**OGN (Mimecan), Felis catus**

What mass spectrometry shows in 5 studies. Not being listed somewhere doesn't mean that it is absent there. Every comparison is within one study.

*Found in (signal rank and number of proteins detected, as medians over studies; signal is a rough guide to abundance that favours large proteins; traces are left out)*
connective tissue — #6 of 1800 (1 study)
adipose tissue — #54 of 350 (1 study)
skeletal muscle — #360 of 2100 (1 study)
blood serum — #410 of 1600 (1 study)
heart — #280 of 530 (1 study)
brain — #510 of 1300 (1 study)
renal medulla — #1000 of 2400 (1 study)
renal cortex — #1200 of 2600 (1 study)